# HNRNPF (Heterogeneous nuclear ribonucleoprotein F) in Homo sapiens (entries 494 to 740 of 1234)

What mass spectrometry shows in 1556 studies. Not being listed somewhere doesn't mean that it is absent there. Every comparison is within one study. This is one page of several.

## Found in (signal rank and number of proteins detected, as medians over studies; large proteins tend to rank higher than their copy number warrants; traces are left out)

retinal pigment epithelium	no. 660 of 7100 (1 study)
iPSC-derived podocytes	no. 480 of 3400 (1 study)
monocyte-derived macrophages	no. 540 of 4300 (9 studies, middle half 360 to 880)
pluripotent stem cell-derived neurons	no. 520 of 4100 (1 study)
monocyte-derived mature dendritic cells (Homo sapiens with Human alphaherpesvirus 2)	no. 510 of 3900 (1 study)
urinary bladder	no. 450 of 3100 (2 studies, 350 to 560)
esophagus	no. 430 of 2800 (6 studies, 340 to 890)
BT12 cells	no. 400 of 2400 (1 study)
alveolar type 2 epithelial cells	no. 420 of 2600 (1 study)
ileal surface epithelium	no. 270 of 1100 (1 study)
choroid plexus organoids	no. 660 of 6300 (1 study)
lymph node	no. 380 of 2000 (1 study)
iPSC-derived astrocytes (Homo sapiens with JC polyomavirus)	no. 730 of 7600 (1 study)
pancreatic tumor epithelium	no. 470 of 3200 (1 study)
cerebral organoids	no. 620 of 5400 (9 studies, middle half 480 to 780)
lung tumor	no. 580 of 4700 (5 studies, 280 to 680)
monocyte-derived dendritic cells	no. 390 of 2100 (1 study)
bone marrow plasma cells	no. 600 of 4900 (2 studies, 460 to 740)
peripheral blood mononuclear cells	no. 660 of 5900 (5 studies, 290 to 1000)
jejunal enterocytes	no. 670 of 6200 (1 study)
iPSC-derived macrophages	no. 570 of 4500 (4 studies, 83 to 1100)
AC16 cells (Homo sapiens with Severe acute respiratory syndrome coronavirus 2)	no. 560 of 4400 (1 study)
aortic endothelial cells	no. 670 of 6100 (2 studies, 530 to 810)
duodenum	no. 310 of 1300 (2 studies, 300 to 320)
OKF6/TERT1 cells	no. 550 of 4100 (1 study)
pancreatic neuroendocrine neoplasm	no. 720 of 7000 (1 study)
T24 cells	no. 570 of 4400 (4 studies, 310 to 1200)
exocrine pancreas	no. 660 of 5800 (2 studies, 510 to 810)
KM12 cells	no. 650 of 5500 (2 studies, 390 to 900)
colon mucosa	no. 530 of 3700 (4 studies, 270 to 690)
NCM460 cells	no. 320 of 1300 (1 study)
luminal progenitor cells	no. 670 of 5800 (1 study)
bronchial epithelial cells (Homo sapiens with Severe acute respiratory syndrome coronavirus 2)	no. 640 of 5400 (1 study)
Huh7 cells (Homo sapiens with Zika virus)	no. 380 of 1800 (1 study)
UPMM3 cells	no. 500 of 3200 (1 study)
iPSC-derived neural stem cells (Homo sapiens with Zika virus)	no. 340 of 1500 (1 study)
iPSC-derived microglia	no. 620 of 4800 (4 studies, 320 to 740)
NT2-D1 cells	no. 620 of 4800 (1 study)
SaOS-2 cells	no. 650 of 5400 (2 studies, 180 to 1100)
skin fibroblasts	no. 560 of 3900 (10 studies, middle half 440 to 730)
cardiac organoids	no. 650 of 5200 (2 studies, 520 to 780)
SNU-387 cells	no. 710 of 6300 (2 studies, 510 to 910)
SGBS preadipocytes	no. 460 of 2600 (1 study)
vertebra	no. 680 of 5700 (1 study)
UPMD2 cells	no. 510 of 3200 (1 study)
embryoid bodies	no. 770 of 7200 (1 study)
bronchial epithelial cells (Homo sapiens with Severe acute respiratory syndrome-related coronavirus)	no. 670 of 5400 (1 study)
WM989-A6-G3 cells	no. 150 of 280 (1 study)
mature monocyte-derived dendritic cells (Homo sapiens with human herpesvirus 2)	no. 560 of 3800 (1 study)
bone marrow stromal stem cells	no. 560 of 3700 (1 study)
KCNR cells	no. 860 of 8700 (1 study)
kidney tubular epithelial cells	no. 890 of 9200 (1 study)
esophageal epithelium	no. 460 of 2500 (1 study)
epithelial cells	no. 500 of 2900 (1 study)
urothelial cells (Homo sapiens with BK polyomavirus)	no. 810 of 7500 (1 study)
HCT-15 cells	no. 720 of 5900 (2 studies, 430 to 1000)
RD cells (Homo sapiens with Enterovirus A71)	no. 480 of 2600 (1 study)
HFF-1 cells (Homo sapiens with Human betaherpesvirus 5)	no. 670 of 5100 (1 study)
dental pulp stem cells	no. 620 of 4400 (1 study)
chorionic villi	no. 370 of 1500 (1 study)
retina	no. 600 of 4100 (2 studies, 440 to 760)
meibomian gland carcinoma cells	no. 580 of 3800 (1 study)
ReN-derived astrocytes	no. 460 of 2300 (1 study)
trophectoderm stem cells	no. 520 of 3000 (1 study)
podocytes	no. 490 of 2700 (2 studies, 430 to 550)
limbal epithelial stem cells	no. 610 of 4100 (1 study)
colon	no. 620 of 4300 (9 studies, middle half 570 to 820)
hESC-derived organoids	no. 800 of 7200 (1 study)
neuroblastoma cells	no. 380 of 1600 (3 studies, 180 to 400)
786-O cells	no. 420 of 1900 (2 studies, 230 to 600)
glioblastoma stem cells	no. 520 of 2900 (2 studies, 400 to 630)
epithelium overlying fibroblastic foci	no. 480 of 2500 (1 study)
ileum	no. 570 of 3500 (1 study)
proximal tubular epithelial cells	no. 760 of 6400 (1 study)
SUM159PT cells	no. 710 of 5600 (6 studies, 300 to 960)
urothelial cells	no. 830 of 7500 (1 study)
SK-N-SH cells (Homo sapiens with Severe acute respiratory syndrome coronavirus 2)	no. 660 of 4600 (1 study)
patient-derived glioblastoma cells	no. 620 of 4100 (1 study)
appendix	no. 430 of 2000 (1 study)
thyroid	no. 430 of 1900 (3 studies, 380 to 640)
hepatocyte spheroids	no. 550 of 3200 (3 studies, 450 to 800)
SW480 and SW620 cells	no. 590 of 3700 (1 study)
UM-UC-3 cells	no. 630 of 4100 (2 studies, 590 to 680)
coronary artery endothelial cells	no. 620 of 3900 (4 studies, 480 to 830)
THP-1 macrophages	no. 560 of 3200 (11 studies, middle half 320 to 790)
lung fibroblasts on scaffold	no. 200 of 390 (1 study)
medulloblastoma tumor	no. 910 of 8300 (1 study)
gingiva	no. 380 of 1400 (1 study)
adrenal gland	no. 800 of 6300 (3 studies, 720 to 1000)
mesangial cells	no. 830 of 6800 (1 study)
hTERT RPE-1 cells	no. 850 of 7100 (3 studies, 270 to 970)
ascending colon	no. 480 of 2300 (1 study)
SU-DIPGXIII cells	no. 510 of 2600 (1 study)
Huh7 cells (Homo sapiens with Poliovirus)	no. 430 of 1800 (1 study)
HBLAK cells	no. 500 of 2400 (1 study)
SNU-C5 cells (Homo sapiens with Escherichia coli)	no. 970 of 9100 (1 study)
U1 cells (Homo sapiens with Human immunodeficiency virus 1)	no. 820 of 6400 (1 study)
tumor interstitial fluid	no. 480 of 2200 (1 study)
iPSC-derived astrocytes	no. 840 of 6800 (4 studies, 770 to 890)
astrocytes	no. 640 of 4000 (3 studies, 420 to 1000)
Huh7 cells (Homo sapiens with SARS coronavirus)	no. 820 of 6500 (1 study)
bronchial epithelial cells	no. 620 of 3700 (3 studies, 590 to 660)
MDA-MB-231-LM2 cells	no. 770 of 5600 (1 study)
U-87 MG cells	no. 740 of 5200 (4 studies, 140 to 1100)
intestinal organoid monolayers (Homo sapiens with microbial community)	no. 820 of 6300 (1 study)
hCMEC/D3 cells	no. 770 of 5500 (2 studies, 240 to 1300)
fibroblasts	no. 780 of 5700 (6 studies, 360 to 1200)
Hep3B2.1-7 cells	no. 840 of 6600 (1 study)
gastric tumor tissue immune cells	no. 420 of 1600 (1 study)
glioblastoma cells	no. 740 of 5000 (6 studies, 320 to 990)
distal colon	no. 410 of 1600 (1 study)
H1792 cells	no. 560 of 2900 (1 study)
NCH82 cells	no. 530 of 2600 (1 study)
293T cells (Homo sapiens with Severe acute respiratory syndrome coronavirus 2)	no. 910 of 7600 (1 study)
iPSC-derived neurons	no. 860 of 6800 (6 studies, 160 to 1600)
HFF-1 cells	no. 720 of 4700 (4 studies, 340 to 910)
fibroblasts (Homo sapiens with Human betaherpesvirus 5)	no. 880 of 6900 (1 study)
teratoma	no. 620 of 3400 (1 study)
SF188 cells	no. 560 of 2800 (1 study)
skin mast cells	no. 580 of 2900 (1 study)
AGS cells	no. 770 of 5300 (3 studies, 550 to 780)
WM239A cells	no. 900 of 7200 (1 study)
glioma stem cells	no. 900 of 7000 (3 studies, 470 to 1300)
EA.hy926 cells	no. 950 of 7900 (2 studies, 600 to 1300)
HFFF2 cells (Homo sapiens with Human betaherpesvirus 5)	no. 880 of 6800 (1 study)
KM12L4a cells	no. 810 of 5600 (1 study)
bile duct	no. 570 of 2800 (2 studies, 470 to 670)
colon goblet cells	no. 890 of 6800 (1 study)
iPSC-derived neural stem cells	no. 420 of 1500 (1 study)
osteoblasts	no. 920 of 7100 (1 study)
dermal fibroblasts	no. 800 of 5300 (10 studies, middle half 630 to 940)
colorectal tumor	no. 690 of 4000 (5 studies, 170 to 900)
OCI-Ly1 cells	no. 970 of 7900 (1 study)
primary hepatocytes	no. 760 of 4900 (3 studies, 760 to 1000)
UPMM2 cells	no. 600 of 3000 (1 study)
SNU-C5 cells	no. 980 of 8000 (1 study)
SNU-423 cells	no. 890 of 6600 (1 study)
amniotic fluid cells	no. 570 of 2700 (1 study)
JHOC-5 cells	no. 910 of 6900 (2 studies, 270 to 1500)
dermal lymphatic endothelial cells	no. 760 of 4600 (1 study)
HFFF-TERT fibroblasts (Homo sapiens with Vaccinia virus)	no. 930 of 6900 (2 studies, 810 to 1000)
thyroid gland	no. 700 of 4000 (3 studies, 480 to 1400)
RT-112 cells	no. 560 of 2600 (2 studies, 250 to 880)
dermal microvascular endothelial cells	no. 910 of 6700 (2 studies, 880 to 940)
NCI-H292 cells	no. 500 of 2000 (1 study)
fibroblasts (Homo sapiens with human cytomegalovirus)	no. 910 of 6600 (1 study)
MCF7 and T47D cells	no. 970 of 7400 (1 study)
adipose tissue mast cells	no. 620 of 3000 (1 study)
skin-derived mast cells	no. 720 of 4100 (1 study)
hepatic stellate cells	no. 910 of 6400 (1 study)
HFFF-TERT fibroblasts	no. 940 of 6900 (2 studies, 800 to 1100)
prostate tumor xenograft	no. 440 of 1500 (1 study)
gingival epithelial cells	no. 380 of 1100 (1 study)
testicular peritubular cells	no. 580 of 2600 (2 studies, 400 to 750)
iPSC-derived neural stem cells (Homo sapiens with Dengue virus)	no. 440 of 1500 (1 study)
NCI-H1568 cells	no. 970 of 7200 (1 study)
proximal colon	no. 450 of 1600 (1 study)
mesenchymal stem cells	no. 810 of 4800 (4 studies, 440 to 970)
pelvis	no. 870 of 5400 (1 study)
skin	no. 660 of 3200 (12 studies, middle half 470 to 820)
cytotrophoblast progenitor cells	no. 640 of 2900 (1 study)
cultured adipocytes	no. 920 of 6000 (1 study)
bone marrow mesenchymal stem cells	no. 880 of 5500 (2 studies, 790 to 980)
mammary gland	no. 370 of 950 (1 study)
Huh7 cells (Homo sapiens with Severe acute respiratory syndrome coronavirus 2)	no. 920 of 5900 (2 studies, 620 to 1200)
intestine	no. 580 of 2400 (2 studies, 57 to 1100)
iPSC-derived midbrain dopaminergic neurons	no. 980 of 6800 (2 studies, 710 to 1300)
ovary	no. 720 of 3600 (2 studies, 440 to 1000)
DAOY cells	no. 930 of 5900 (2 studies, 850 to 1000)
placenta	no. 480 of 1600 (3 studies, 300 to 750)
induced neurons	no. 930 of 5900 (5 studies, 310 to 1100)
pancreatic islets	no. 830 of 4700 (3 studies, 810 to 1100)
MRC-5 cells	no. 720 of 3500 (3 studies, 460 to 1900)
SUIT-2.028 cells	no. 510 of 1700 (1 study)
foreskin fibroblasts	no. 670 of 3000 (3 studies, 420 to 1400)
H4 neuroglioma cells	no. 730 of 3500 (1 study)
myotubes	no. 620 of 2500 (3 studies, 500 to 910)
endothelial cells	no. 640 of 2700 (2 studies, 530 to 750)
iPSC-derived dopaminergic neurons	no. 1200 of 8800 (1 study)
olfactory mucosa	no. 720 of 3300 (1 study)
kidney tubulointerstitium	no. 1000 of 6800 (1 study)
IGROV1 cells	no. 900 of 5200 (1 study)
liver	no. 860 of 4700 (21 studies, middle half 680 to 1100)
Tig120 fibroblasts	no. 740 of 3500 (1 study)
placental villi	no. 720 of 3200 (1 study)
NCI-H929 cells	no. 1200 of 8500 (1 study)
cortical organoids	no. 880 of 4800 (5 studies, 590 to 1800)
microglia	no. 1100 of 7200 (1 study)
neuroepithelial stem cells	no. 720 of 3200 (1 study)
trigeminal ganglion	no. 610 of 2300 (1 study)
stratum corneum	no. 760 of 3500 (1 study)
KGN cells	no. 820 of 4100 (3 studies, 740 to 940)
epidermis	no. 610 of 2300 (3 studies, 260 to 1100)
RMG-1 cells	no. 650 of 2500 (1 study)
A549 cells (Homo sapiens with Simian adenovirus Y25 with Severe acute respiratory syndrome coronavirus 2)	no. 1000 of 6400 (1 study)
hTERT-BJ-5ta fibroblasts	no. 640 of 2300 (1 study)
brown adipocytes	no. 730 of 3100 (1 study)
blood neutrophils	no. 780 of 3500 (10 studies, middle half 650 to 950)
kidney cortex	no. 910 of 4600 (2 studies, 900 to 920)
HFFF-TERT fibroblasts (Homo sapiens with Human betaherpesvirus 5)	no. 1100 of 7000 (2 studies, 790 to 1400)
gingival fibroblasts (Homo sapiens with Human alphaherpesvirus 1)	no. 970 of 5200 (1 study)
cardiac fibroblasts	no. 760 of 3200 (2 studies, 370 to 1200)
gastric tumor tissue	no. 520 of 1500 (1 study)
HEK293T cells (Homo sapiens with Human immunodeficiency virus 1)	no. 410 of 890 (1 study)
terminal ileum	no. 530 of 1500 (1 study)
UMRC-2 cells	no. 670 of 2400 (1 study)
cortical neurons	no. 640 of 2200 (1 study)
anus	no. 700 of 2600 (1 study)
Hs 578T cells	no. 1100 of 5800 (1 study)
pancreas	no. 830 of 3600 (6 studies, 240 to 1400)
myoblasts	no. 720 of 2700 (2 studies, 620 to 830)
HCC38 cells	no. 440 of 960 (1 study)
intracellular in epithelial cells (Pseudomonas aeruginosa with Homo sapiens)	no. 920 of 4200 (1 study)
prostate tumor orthograft (Homo sapiens with Mus musculus)	no. 770 of 3000 (1 study)
fibroblasts (Homo sapiens with Murine respirovirus)	no. 1200 of 7300 (1 study)
HLE-B3 cells	no. 980 of 4600 (1 study)
iPSC-derived skeletal muscle cells	no. 490 of 1200 (1 study)
HFFF2 cells	no. 1200 of 6700 (1 study)
breast	no. 690 of 2300 (6 studies, 450 to 1400)
neutrophils	no. 810 of 3100 (4 studies, 640 to 980)
Flp-In T-REx 293 cells	no. 1300 of 8300 (1 study)
2-cell embryo	no. 1100 of 6100 (1 study)
medulla-derived Silk-Ovarioids	no. 350 of 580 (1 study)
white blood cells	no. 680 of 2100 (2 studies, 390 to 960)
seminal vesicle	no. 630 of 1800 (1 study)
ES-2 cells	no. 1000 of 4800 (1 study)
testis	no. 920 of 3900 (2 studies, 360 to 1500)
subcutaneous adipose tissue	no. 900 of 3600 (2 studies, 620 to 1200)
pancreatic ductal adenocarcinoma cells	no. 570 of 1400 (1 study)
breast lobules	no. 450 of 900 (1 study)
occipital cortex	no. 940 of 3800 (1 study)
hepatocyte-like cells	no. 870 of 3300 (1 study)
iPSC-derived neuronal cells	no. 1300 of 7600 (1 study)
skeletal muscle myotubes	no. 890 of 3400 (2 studies, 370 to 1400)
skull	no. 1100 of 5100 (1 study)
metastatic tumor	no. 700 of 2100 (1 study)
urothelial tumoroids	no. 950 of 3800 (1 study)
iPSC-derived cardioids	no. 1000 of 4600 (1 study)
hepatocytes	no. 920 of 3500 (7 studies, 550 to 1200)
medial ganglionic eminence	no. 430 of 760 (1 study)
cortex-derived Silk-Ovarioids	no. 370 of 580 (1 study)
lens	no. 490 of 980 (1 study)
lateral ganglionic eminence	no. 430 of 770 (1 study)
urothelial tumor cells	no. 950 of 3700 (1 study)
brain	no. 1100 of 5100 (3 studies, 640 to 1600)
SiHa cells (Homo sapiens with Human papillomavirus type 16)	no. 980 of 3900 (1 study)
bone marrow mesenchymal stromal cells	no. 1100 of 4800 (2 studies, 800 to 1400)